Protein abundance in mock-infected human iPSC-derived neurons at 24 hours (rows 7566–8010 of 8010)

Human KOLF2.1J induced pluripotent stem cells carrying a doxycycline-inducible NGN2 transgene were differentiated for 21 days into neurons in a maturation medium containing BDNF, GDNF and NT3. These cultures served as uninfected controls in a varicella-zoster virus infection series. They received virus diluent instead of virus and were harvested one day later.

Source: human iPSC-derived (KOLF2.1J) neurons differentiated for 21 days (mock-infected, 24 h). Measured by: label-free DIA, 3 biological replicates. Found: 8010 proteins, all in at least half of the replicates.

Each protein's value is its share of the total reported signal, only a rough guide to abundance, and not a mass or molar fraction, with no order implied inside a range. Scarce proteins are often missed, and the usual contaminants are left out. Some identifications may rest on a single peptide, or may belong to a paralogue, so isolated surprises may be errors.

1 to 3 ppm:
Symbol,Protein
A4GALT,Lactosylceramide 4-alpha-galactosyltransferase
ABRAXAS1,BRCA1-A complex subunit Abraxas 1
ACE,Angiotensin-converting enzyme
ACP6,Lysophosphatidic acid phosphatase type 6
ADA,Adenosine deaminase
ADNP2,Activity-dependent neuroprotector homeobox protein 2
AFM,Afamin
ANKRD13C,Ankyrin repeat domain-containing protein 13C
ANTKMT,Adenine nucleotide translocase lysine N-methyltransferase
AP5S1,AP-5 complex subunit sigma-1
ARHGAP26,Rho GTPase-activating protein 26
ARHGEF25,Rho guanine nucleotide exchange factor 25
ARHGEF9,Rho guanine nucleotide exchange factor 9
ARID4A,AT-rich interactive domain-containing protein 4A
ARK2N,Protein ARK2N
ATG14,Beclin 1-associated autophagy-related key regulator
ATP13A3,Polyamine-transporting ATPase 13A3
ATXN7L3,Ataxin-7-like protein 3
B3GALT1,"Beta-1,3-galactosyltransferase 1"
BAG3,BAG family molecular chaperone regulator 3
BAZ1A,Bromodomain adjacent to zinc finger domain protein 1A
BCL2,Apoptosis regulator Bcl-2
BLOC1S6,Biogenesis of lysosome-related organelles complex 1 subunit 6
BORCS7,BLOC-1-related complex subunit 7
BRF2,Transcription factor IIIB 50 kDa subunit
BUD23,18S rRNA (guanine-N(7))-methyltransferase
C1GALT1C1,C1GALT1-specific chaperone 1
C6orf47,Uncharacterized protein C6orf47
CA14,Carbonic anhydrase 14
CCDC82,Coiled-coil domain-containing protein 82
CCNC,Cyclin-C
CEP131,Centrosomal protein of 131 kDa
CEP152,Centrosomal protein of 152 kDa
CEP290,Centrosomal protein of 290 kDa
CEP76,Centrosomal protein of 76 kDa
CIBAR1,CBY1-interacting BAR domain-containing protein 1
CIT,Citron Rho-interacting kinase
CNTN6,Contactin-6
COA5,Cytochrome c oxidase assembly factor 5
COL1A1,Collagen alpha-1(I) chain
COL4A2,Collagen alpha-2(IV) chain
CP,Ceruloplasmin
CPNE9,Copine-9
CT45A7/CT45A5/CT45A3/…,Cancer/testis antigen family 45 member A7
CWF19L2,CWF19-like protein 2
CXCR4,C-X-C chemokine receptor type 4
DIXDC1,Dixin
DLG2,Disks large homolog 2
DLGAP1,Disks large-associated protein 1
DMAC2,Distal membrane-arm assembly complex protein 2
DNAJC14,DnaJ homolog subfamily C member 14
DRGX,Dorsal root ganglia homeobox protein
DUSP10,Dual specificity protein phosphatase 10
DUSP11,RNA/RNP complex-1-interacting phosphatase
DYRK2,Dual specificity tyrosine-phosphorylation-regulated kinase 2
E2F3,Transcription factor E2F3
EAPP,E2F-associated phosphoprotein
EEF1AKMT4,EEF1A lysine methyltransferase 4
EOGT,EGF domain-specific O-linked N-acetylglucosamine transferase
EPC2,Enhancer of polycomb homolog 2
ERCC8,DNA excision repair protein ERCC-8
ERI1,3'-5' exoribonuclease 1
ERICH1,Glutamate-rich protein 1
ETV4,ETS translocation variant 4
FAM110A,Protein FAM110A
FBH1,F-box DNA helicase 1
FBRSL1,Fibrosin-1-like protein
FBXO11,F-box only protein 11
FBXW5,F-box/WD repeat-containing protein 5
FOXRED2,FAD-dependent oxidoreductase domain-containing protein 2
FPGS,"Folylpolyglutamate synthase, mitochondrial"
GCHFR,GTP cyclohydrolase 1 feedback regulatory protein
GGNBP2,Gametogenetin-binding protein 2
GLCE,D-glucuronyl C5-epimerase
GOLM2,Protein GOLM2
GPLD1,Phosphatidylinositol-glycan-specific phospholipase D
GPR162,Probable G-protein coupled receptor 162
GSTT1,Glutathione S-transferase theta-1
GZF1,GDNF-inducible zinc finger protein 1
HERPUD1,Homocysteine-responsive endoplasmic reticulum-resident ubiquitin-like domain member 1 protein
HEXIM2,Protein HEXIM2
HIVEP2,Transcription factor HIVEP2
HMGXB4,HMG domain-containing protein 4
HOXA1,Homeobox protein Hox-A1
HS6ST2,Heparan-sulfate 6-O-sulfotransferase 2
HTRA1,Serine protease HTRA1
IFT57,Intraflagellar transport protein 57 homolog
IFT88,Intraflagellar transport protein 88 homolog
IGFBP2,Insulin-like growth factor-binding protein 2
IRF2BP2,Interferon regulatory factor 2-binding protein 2
KCNT1,Potassium channel subfamily T member 1
KIAA1958,Uncharacterized protein KIAA1958
KIF11,Kinesin-like protein KIF11
KLHL36,Kelch-like protein 36
LDLRAD3,Low-density lipoprotein receptor class A domain-containing protein 3
LEPROT,Leptin receptor gene-related protein
LHFPL4,LHFPL tetraspan subfamily member 4 protein
LIN7B,Protein lin-7 homolog B
LRRN2,Leucine-rich repeat neuronal protein 2
MAP4K2,Mitogen-activated protein kinase kinase kinase kinase 2
MBD4,Methyl-CpG-binding domain protein 4
MED13L,Mediator of RNA polymerase II transcription subunit 13-like
MED15,Mediator of RNA polymerase II transcription subunit 15
MEGF9,Multiple epidermal growth factor-like domains protein 9
METAP1D,"Methionine aminopeptidase 1D, mitochondrial"
MLLT3,Protein AF-9
MOSPD1,Motile sperm domain-containing protein 1
MPHOSPH6,M-phase phosphoprotein 6
MTG2,Mitochondrial ribosome-associated GTPase 2
MTRF1,"Peptide chain release factor 1, mitochondrial"
MYT1L,Myelin transcription factor 1-like protein
NAP1L2,Nucleosome assembly protein 1-like 2
NAT1,Arylamine N-acetyltransferase 1
NBR1,Next to BRCA1 gene 1 protein
NFKBIB,NF-kappa-B inhibitor beta
NPRL2,GATOR1 complex protein NPRL2
NSMF,NMDA receptor synaptonuclear signaling and neuronal migration factor
OGG1,N-glycosylase/DNA lyase
ONECUT1,Hepatocyte nuclear factor 6
PABPC5,Polyadenylate-binding protein 5
PAQR7,Membrane progestin receptor alpha
PASK,PAS domain-containing serine/threonine-protein kinase
PDCD7,Programmed cell death protein 7
PDLIM5,PDZ and LIM domain protein 5
PHC1,Polyhomeotic-like protein 1
PHF12,PHD finger protein 12
PHLPP2,PH domain leucine-rich repeat-containing protein phosphatase 2
PINX1,PIN2/TERF1-interacting telomerase inhibitor 1
PLA2G4C,Cytosolic phospholipase A2 gamma
PNCK,Calcium/calmodulin-dependent protein kinase type 1B
PNMA1,Paraneoplastic antigen Ma1
PNMA2,Paraneoplastic antigen Ma2
POM121,Nuclear envelope pore membrane protein POM 121
PPP2R3B,Serine/threonine-protein phosphatase 2A regulatory subunit B'' subunit beta
PRADC1,Protease-associated domain-containing protein 1
PRDM10,PR domain zinc finger protein 10
PROM1,Prominin-1
PRR14L,Protein PRR14L
PTCD2,"Pentatricopeptide repeat-containing protein 2, mitochondrial"
RAB34,Ras-related protein Rab-34
RBM23,Probable RNA-binding protein 23
REEP3,Receptor expression-enhancing protein 3
REXO4,RNA exonuclease 4
RNF11,RING finger protein 11
RNF167,E3 ubiquitin-protein ligase RNF167
RNPC3,RNA-binding region-containing protein 3
RRP36,Ribosomal RNA processing protein 36 homolog
SCAF11,Protein SCAF11
SEMA3A,Semaphorin-3A
SENP6,Sentrin-specific protease 6
SFXN5,Sideroflexin-5
SIPA1L1,Signal-induced proliferation-associated 1-like protein 1
SLC10A4,Sodium/bile acid cotransporter 4
SLC25A30,Kidney mitochondrial carrier protein 1
SLC38A10,Solute carrier family 38 member 10
SLC41A2,Solute carrier family 41 member 2
SLC6A11,Sodium- and chloride-dependent GABA transporter 3
SLC7A4,Cationic amino acid transporter 4
SLC7A6OS,Probable RNA polymerase II nuclear localization protein SLC7A6OS
SNX10,Sorting nexin-10
SOCS2,Suppressor of cytokine signaling 2
SP4,Transcription factor Sp4
SPIN3,Spindlin-3
SPNS2,Sphingosine-1-phosphate transporter SPNS2
SREK1IP1,Protein SREK1IP1
ST3GAL3,"CMP-N-acetylneuraminate-beta-1,4-galactoside alpha-2,3-sialyltransferase"
ST8SIA4,"CMP-N-acetylneuraminate-poly-alpha-2,8-sialyltransferase"
STXBP4,Syntaxin-binding protein 4
TAF1C,TATA box-binding protein-associated factor RNA polymerase I subunit C
TBC1D12,TBC1 domain family member 12
TCEAL6,Transcription elongation factor A protein-like 6
TCTN3,Tectonic-3
TESK1,Dual specificity testis-specific protein kinase 1
TLCD3A,TLC domain-containing protein 3A
TM7SF3,Transmembrane 7 superfamily member 3
TMEM100,Transmembrane protein 100
TMEM175,Endosomal/lysosomal proton channel TMEM175
TNR,Tenascin-R
TP53INP2,Tumor protein p53-inducible nuclear protein 2
TRAF5,TNF receptor-associated factor 5
TRIM68,E3 ubiquitin-protein ligase TRIM68
TRIP10,Cdc42-interacting protein 4
TSPAN6,Tetraspanin-6
TYSND1,Peroxisomal leader peptide-processing protease
UIMC1,BRCA1-A complex subunit RAP80
WDR83,WD repeat domain-containing protein 83
WRAP73,WD repeat-containing protein WRAP73
XPA,DNA repair protein complementing XP-A cells
YJU2B,Probable splicing factor YJU2B
ZBTB21,Zinc finger and BTB domain-containing protein 21
ZCCHC12,Zinc finger CCHC domain-containing protein 12
ZDBF2,DBF4-type zinc finger-containing protein 2
ZDHHC20,Palmitoyltransferase ZDHHC20
ZFAND3,AN1-type zinc finger protein 3
ZFHX3,Zinc finger homeobox protein 3
ZKSCAN3/ZNF311/ZKSCAN4,Zinc finger protein with KRAB and SCAN domains 3
ZKSCAN8,Zinc finger protein with KRAB and SCAN domains 8
ZNF143,Zinc finger protein 143
ZNF195,Zinc finger protein 195
ZNF250,Zinc finger protein 250
ZNF460,Zinc finger protein 460
ZNF668,Zinc finger protein 668
ZNF672,Zinc finger protein 672
ZNF740,Zinc finger protein 740
ZNF865,Zinc finger protein 865
ZNRD2,Protein ZNRD2
ZSWIM9,Uncharacterized protein ZSWIM9

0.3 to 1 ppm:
Gene name,Name,Organism
ABHD8,Protein ABHD8,Homo sapiens
ADAT1,tRNA-specific adenosine deaminase 1,Homo sapiens
ADAT2,tRNA-specific adenosine deaminase 2,Homo sapiens
ADCYAP1,Pituitary adenylate cyclase-activating polypeptide,Homo sapiens
AFF3,AF4/FMR2 family member 3,Homo sapiens
AGBL2,Cytosolic carboxypeptidase 2,Homo sapiens
AGGF1,Angiogenic factor with G patch and FHA domains 1,Homo sapiens
AMER1,APC membrane recruitment protein 1,Homo sapiens
AMPD3,AMP deaminase 3,Homo sapiens
ANAPC11,Anaphase-promoting complex subunit 11,Homo sapiens
ANKRD24,Ankyrin repeat domain-containing protein 24,Homo sapiens
ARHGAP24,Rho GTPase-activating protein 24,Homo sapiens
ARSD,Arylsulfatase D,Homo sapiens
ATG4C,Cysteine protease ATG4C,Homo sapiens
ATG4D,Cysteine protease ATG4D,Homo sapiens
ATN1,Atrophin-1,Homo sapiens
ATXN1L,Ataxin-1-like,Homo sapiens
AXIN1,Axin-1,Homo sapiens
BALF5,DNA polymerase catalytic subunit,Epstein-Barr virus
BBS4,BBSome complex member BBS4,Homo sapiens
BCOR,BCL-6 corepressor,Homo sapiens
C11orf96,Uncharacterized protein C11orf96,Homo sapiens
C1GALT1,Glycoprotein-N-acetylgalactosamine 3-beta-galactosyltransferase 1,Homo sapiens
C1orf174,UPF0688 protein C1orf174,Homo sapiens
C1QL4,Complement C1q-like protein 4,Homo sapiens
CABLES1,CDK5 and ABL1 enzyme substrate 1,Homo sapiens
CACNA1D/CACNA1F/CACNA1S/…,Voltage-dependent L-type calcium channel subunit alpha-1D,Homo sapiens
CCDC85C,Coiled-coil domain-containing protein 85C,Homo sapiens
CCNDBP1,Cyclin-D1-binding protein 1,Homo sapiens
CDK2AP1,Cyclin-dependent kinase 2-associated protein 1,Homo sapiens
CDKN1C,Cyclin-dependent kinase inhibitor 1C,Homo sapiens
CDYL,Chromodomain Y-like protein,Homo sapiens
CEP250,Centrosome-associated protein CEP250,Homo sapiens
CEP78,Centrosomal protein of 78 kDa,Homo sapiens
CEP85L,Centrosomal protein of 85 kDa-like,Homo sapiens
CHST2,Carbohydrate sulfotransferase 2,Homo sapiens
CISD3,"CDGSH iron-sulfur domain-containing protein 3, mitochondrial",Homo sapiens
CLK4,Dual specificity protein kinase CLK4,Homo sapiens
CLMN,Calmin,Homo sapiens
CRLF2,Cytokine receptor-like factor 2,Homo sapiens
CSPG5,Chondroitin sulfate proteoglycan 5,Homo sapiens
CSRNP2,Cysteine/serine-rich nuclear protein 2,Homo sapiens
DCAF10,DDB1- and CUL4-associated factor 10,Homo sapiens
DENND5A,DENN domain-containing protein 5A,Homo sapiens
DNAJC18,DnaJ homolog subfamily C member 18,Homo sapiens
DNAL1,Dynein axonemal light chain 1,Homo sapiens
DUSP8,Dual specificity protein phosphatase 8,Homo sapiens
EFEMP1,EGF-containing fibulin-like extracellular matrix protein 1,Homo sapiens
EIF4EBP2,Eukaryotic translation initiation factor 4E-binding protein 2,Homo sapiens
EPB41L4B,Band 4.1-like protein 4B,Homo sapiens
EPCAM,Epithelial cell adhesion molecule,Homo sapiens
ERF,ETS domain-containing transcription factor ERF,Homo sapiens
FAHD2B,"Oxaloacetate tautomerase FAHD2B, mitochondrial",Homo sapiens
FAM193B,Protein FAM193B,Homo sapiens
FAM20C,Extracellular serine/threonine protein kinase FAM20C,Homo sapiens
FANCI,Fanconi anemia group I protein,Homo sapiens
FCHO1,F-BAR domain only protein 1,Homo sapiens
FGD5,"FYVE, RhoGEF and PH domain-containing protein 5",Homo sapiens
FRS2/FRS3,Fibroblast growth factor receptor substrate 2,Homo sapiens
FST,Follistatin,Homo sapiens
GEMIN2,Gem-associated protein 2,Homo sapiens
GON4L/YY1AP1,GON-4-like protein,Homo sapiens
GPBP1L1,Vasculin-like protein 1,Homo sapiens
GPR180,Integral membrane protein GPR180,Homo sapiens
HBEGF,Proheparin-binding EGF-like growth factor,Homo sapiens
HEATR5A,HEAT repeat-containing protein 5A,Homo sapiens
HMGN3,High mobility group nucleosome-binding domain-containing protein 3,Homo sapiens
HPDL,4-hydroxyphenylpyruvate dioxygenase-like protein,Homo sapiens
IFNAR1,Interferon alpha/beta receptor 1,Homo sapiens
INAFM2,Putative transmembrane protein INAFM2,Homo sapiens
INTS12,Integrator complex subunit 12,Homo sapiens
INVS,Inversin,Homo sapiens
IRS1,Insulin receptor substrate 1,Homo sapiens
JOSD1,Josephin-1,Homo sapiens
KANSL2,KAT8 regulatory NSL complex subunit 2,Homo sapiens
KAT14,Cysteine-rich protein 2-binding protein,Homo sapiens
KBTBD8,Kelch repeat and BTB domain-containing protein 8,Homo sapiens
KIFC2,Kinesin-like protein KIFC2,Homo sapiens
KLHL5/KLHL1/KLHL4,Kelch-like protein 5,Homo sapiens
L3MBTL2,Lethal(3)malignant brain tumor-like protein 2,Homo sapiens
LRIF1,Ligand-dependent nuclear receptor-interacting factor 1,Homo sapiens
LRP6,Low-density lipoprotein receptor-related protein 6,Homo sapiens
MAPKBP1,Mitogen-activated protein kinase-binding protein 1,Homo sapiens
MARF1,Meiosis regulator and mRNA stability factor 1,Homo sapiens
MCFD2,Multiple coagulation factor deficiency protein 2,Homo sapiens
MED11,Mediator of RNA polymerase II transcription subunit 11,Homo sapiens
MED13,Mediator of RNA polymerase II transcription subunit 13,Homo sapiens
MED31,Mediator of RNA polymerase II transcription subunit 31,Homo sapiens
MGA,MAX gene-associated protein,Homo sapiens
MID2,Probable E3 ubiquitin-protein ligase MID2,Homo sapiens
MT1G/MT2A/MT1X/…,Metallothionein-1G,Homo sapiens
MXRA7,Matrix-remodeling-associated protein 7,Homo sapiens
NAP1L3,Nucleosome assembly protein 1-like 3,Homo sapiens
NCOA3,Nuclear receptor coactivator 3,Homo sapiens
NDST2,Bifunctional heparan sulfate N-deacetylase/N-sulfotransferase 2,Homo sapiens
NEU3,Sialidase-3,Homo sapiens
NID1,Nidogen-1,Homo sapiens
NKAPD1,Uncharacterized protein NKAPD1,Homo sapiens
NOL3,Nucleolar protein 3,Homo sapiens
NOL4,Nucleolar protein 4,Homo sapiens
NPM2,Nucleoplasmin-2,Homo sapiens
NR2C1,Nuclear receptor subfamily 2 group C member 1,Homo sapiens
NSRP1,Nuclear speckle splicing regulatory protein 1,Homo sapiens
OGFOD2,2-oxoglutarate and iron-dependent oxygenase domain-containing protein 2,Homo sapiens
OTUD3,OTU domain-containing protein 3,Homo sapiens
PABPC1L2A,Polyadenylate-binding protein 1-like 2,Homo sapiens
PCDH19,Protocadherin-19,Homo sapiens
PCGF3,Polycomb group RING finger protein 3,Homo sapiens
PDE4A,"3',5'-cyclic-AMP phosphodiesterase 4A",Homo sapiens
PIGN,GPI ethanolamine phosphate transferase 1,Homo sapiens
PLA2G2D,Group IID secretory phospholipase A2,Homo sapiens
PMS2P11,Putative postmeiotic segregation increased 2-like protein 11,Homo sapiens
PNISR,Arginine/serine-rich protein PNISR,Homo sapiens
PNMA6A,Paraneoplastic antigen-like protein 6A,Homo sapiens
PODXL,Podocalyxin,Homo sapiens
POLA2,DNA polymerase alpha subunit B,Homo sapiens
POLR2M,DNA-directed RNA polymerase II subunit GRINL1A,Homo sapiens
POLR3H,DNA-directed RNA polymerase III subunit RPC8,Homo sapiens
POU3F1,"POU domain, class 3, transcription factor 1",Homo sapiens
PPFIA4,Liprin-alpha-4,Homo sapiens
PPIC,Peptidyl-prolyl cis-trans isomerase C,Homo sapiens
PRDM14,PR domain zinc finger protein 14,Homo sapiens
PROSER1,Proline and serine-rich protein 1,Homo sapiens
PRTG,Protogenin,Homo sapiens
PTK2B,Protein-tyrosine kinase 2-beta,Homo sapiens
PTPN6,Tyrosine-protein phosphatase non-receptor type 6,Homo sapiens
PWWP2B,PWWP domain-containing protein 2B,Homo sapiens
RAB26,Ras-related protein Rab-26,Homo sapiens
RFX7,DNA-binding protein RFX7,Homo sapiens
RMDN2,Regulator of microtubule dynamics protein 2,Homo sapiens
RNASEH1,Ribonuclease H1,Homo sapiens
RNF112,RING finger protein 112,Homo sapiens
RNF145,RING finger protein 145,Homo sapiens
RNF168,E3 ubiquitin-protein ligase RNF168,Homo sapiens
RNF169,E3 ubiquitin-protein ligase RNF169,Homo sapiens
RPUSD4,"Pseudouridylate synthase RPUSD4, mitochondrial",Homo sapiens
RSAD1,"Radical S-adenosyl methionine domain-containing protein 1, mitochondrial",Homo sapiens
S1PR2,Sphingosine 1-phosphate receptor 2,Homo sapiens
SAMD10,Sterile alpha motif domain-containing protein 10,Homo sapiens
SCAMP2,Secretory carrier-associated membrane protein 2,Homo sapiens
SEL1L3,Protein sel-1 homolog 3,Homo sapiens
SENP1,Sentrin-specific protease 1,Homo sapiens
SENP5,Sentrin-specific protease 5,Homo sapiens
SERF2,Small EDRK-rich factor 2,Homo sapiens
SERPINA10,Protein Z-dependent protease inhibitor,Homo sapiens
SETX,Probable helicase senataxin,Homo sapiens
SEZ6,Seizure protein 6 homolog,Homo sapiens
SFMBT2,Scm-like with four MBT domains protein 2,Homo sapiens
SH2D5,SH2 domain-containing protein 5,Homo sapiens
SHARPIN,Sharpin,Homo sapiens
SHD,SH2 domain-containing adapter protein D,Homo sapiens
SIL1,Nucleotide exchange factor SIL1,Homo sapiens
SLBP,Histone RNA hairpin-binding protein,Homo sapiens
SLC19A2,Thiamine transporter 1,Homo sapiens
SLC22A4,Solute carrier family 22 member 4,Homo sapiens
SLC25A35,Solute carrier family 25 member 35,Homo sapiens
SLC26A11,Sodium-independent sulfate anion transporter,Homo sapiens
SLC26A2,Sulfate transporter,Homo sapiens
SLITRK5,SLIT and NTRK-like protein 5,Homo sapiens
SMIM12,Small integral membrane protein 12,Homo sapiens
SMIM13,Small integral membrane protein 13,Homo sapiens
SMIM8,Small integral membrane protein 8,Homo sapiens
SMYD4,Protein-lysine N-methyltransferase SMYD4,Homo sapiens
SPSB4,SPRY domain-containing SOCS box protein 4,Homo sapiens
SRD5A1,3-oxo-5-alpha-steroid 4-dehydrogenase 1,Homo sapiens
SRFBP1,Serum response factor-binding protein 1,Homo sapiens
SRRM3,Serine/arginine repetitive matrix protein 3,Homo sapiens
STBD1,Starch-binding domain-containing protein 1,Homo sapiens
STK16,Serine/threonine-protein kinase 16,Homo sapiens
STK32B,Serine/threonine-protein kinase 32B,Homo sapiens
TAF1L/TAF1,Transcription initiation factor TFIID subunit 1-like,Homo sapiens
TANGO2,Transport and Golgi organization protein 2 homolog,Homo sapiens
TAOK3,Serine/threonine-protein kinase TAO3,Homo sapiens
TET3,Methylcytosine dioxygenase TET3,Homo sapiens
TMEM14B/TMEM14DP,Transmembrane protein 14B,Homo sapiens
TMEM237,Transmembrane protein 237,Homo sapiens
TMEM59,Transmembrane protein 59,Homo sapiens
TMTC2,Protein O-mannosyl-transferase TMTC2,Homo sapiens
TNRC6A,Trinucleotide repeat-containing gene 6A protein,Homo sapiens
TOP3A,DNA topoisomerase 3-alpha,Homo sapiens
TRIM41,E3 ubiquitin-protein ligase TRIM41,Homo sapiens
TRIM5,Tripartite motif-containing protein 5,Homo sapiens
TRMT10A,tRNA methyltransferase 10 homolog A,Homo sapiens
TRNAU1AP,tRNA selenocysteine 1-associated protein 1,Homo sapiens
TRO,Trophinin,Homo sapiens
TSPOAP1,Peripheral-type benzodiazepine receptor-associated protein 1,Homo sapiens
UBN1,Ubinuclein-1,Homo sapiens
UNC79,Protein unc-79 homolog,Homo sapiens
USF1,Upstream stimulatory factor 1,Homo sapiens
USF2/USF1,Upstream stimulatory factor 2,Homo sapiens
USP38,Ubiquitin carboxyl-terminal hydrolase 38,Homo sapiens
UTP23,rRNA-processing protein UTP23 homolog,Homo sapiens
UVSSA,UV-stimulated scaffold protein A,Homo sapiens
WNT5A,Protein Wnt-5a,Homo sapiens
WTIP,Wilms tumor protein 1-interacting protein,Homo sapiens
YBX3,Y-box-binding protein 3,Homo sapiens
ZBTB14,Zinc finger and BTB domain-containing protein 14,Homo sapiens
ZBTB40,Zinc finger and BTB domain-containing protein 40,Homo sapiens
ZBTB47/ZNF652,Zinc finger and BTB domain-containing protein 47,Homo sapiens
ZDHHC15,Palmitoyltransferase ZDHHC15,Homo sapiens
ZDHHC8,Palmitoyltransferase ZDHHC8,Homo sapiens
ZEB2,Zinc finger E-box-binding homeobox 2,Homo sapiens
ZFP64,Zinc finger protein 64,Homo sapiens
ZFP82,Zinc finger protein 82 homolog,Homo sapiens
ZFP90/ZNF436,Zinc finger protein 90 homolog,Homo sapiens
ZNF106,Zinc finger protein 106,Homo sapiens
ZNF146,Zinc finger protein OZF,Homo sapiens
ZNF234/ZNF225/ZNF226/…,Zinc finger protein 234,Homo sapiens
ZNF235/ZNF697,Zinc finger protein 235,Homo sapiens
ZNF256/ZNF211/ZNF773/…,Zinc finger protein 256,Homo sapiens
ZNF277,Zinc finger protein 277,Homo sapiens
ZNF3,Zinc finger protein 3,Homo sapiens
ZNF33A,Zinc finger protein 33A,Homo sapiens
ZNF385A,Zinc finger protein 385A,Homo sapiens
ZNF432,Zinc finger protein 432,Homo sapiens
ZNF444,Zinc finger protein 444,Homo sapiens
ZNF570/ZNF571/ZNF620/…,Zinc finger protein 570,Homo sapiens
ZNF658B/ZNF329/ZNF658/…,Zinc finger protein 658B,Homo sapiens
ZNF664,Zinc finger protein 664,Homo sapiens
ZNF704,Zinc finger protein 704,Homo sapiens
ZNF711,Zinc finger protein 711,Homo sapiens
ZNF778/ZNF121/ZNF354B,Zinc finger protein 778,Homo sapiens
ZNF84/ZNF674/ZNF157/…,Zinc finger protein 84,Homo sapiens
ZNF845/ZNF729/ZNF91/…,Zinc finger protein 845,Homo sapiens
ZNHIT6,Box C/D snoRNA protein 1,Homo sapiens
ZRSR2P1/ZRSR2,U2 small nuclear ribonucleoprotein auxiliary factor 35 kDa subunit-related protein 1,Homo sapiens
ZSCAN2,Zinc finger and SCAN domain-containing protein 2,Homo sapiens
ZZZ3,ZZ-type zinc finger-containing protein 3,Homo sapiens

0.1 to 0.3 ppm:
Gene name,Protein
FBXL7,F-box/LRR-repeat protein 7
GPBP1,Vasculin
ITGA4,Integrin alpha-4
NKD2,Protein naked cuticle homolog 2
PHF21B,PHD finger protein 21B
PIBF1,Progesterone-induced-blocking factor 1
ZNF286A/ZNF286B,Zinc finger protein 286A
ZNF436,Zinc finger protein 436
ZNF71,Endothelial zinc finger protein induced by tumor necrosis factor alpha

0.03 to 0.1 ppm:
Gene name,Description
ZNF385D,Zinc finger protein 385D